# Satb1 – DNA-binding protein SATB in Rattus norvegicus [A0A0G2JYZ8]

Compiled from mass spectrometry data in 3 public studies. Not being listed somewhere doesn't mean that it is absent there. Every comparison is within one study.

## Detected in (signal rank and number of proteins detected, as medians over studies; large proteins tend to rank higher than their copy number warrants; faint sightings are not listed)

- thymus; no. 94 of 3800 (1 study)
- frontal cortex; no. 4200 of 6700 (1 study)
- INS-1E cells; no. 6900 of 10000 (1 study)

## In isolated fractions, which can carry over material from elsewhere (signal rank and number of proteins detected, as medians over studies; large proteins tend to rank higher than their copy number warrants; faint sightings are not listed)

- INS-1E cells, nucleus; no. 2500 of 9300 (1 study)

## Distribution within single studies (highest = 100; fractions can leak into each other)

- fractions of INS-1E cells: nucleus 100, whole 9, membranes 9

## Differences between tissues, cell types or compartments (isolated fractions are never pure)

- nucleus vs total lysate, in Rattus norvegicus INS-1E cells: 9.8x higher (n=3)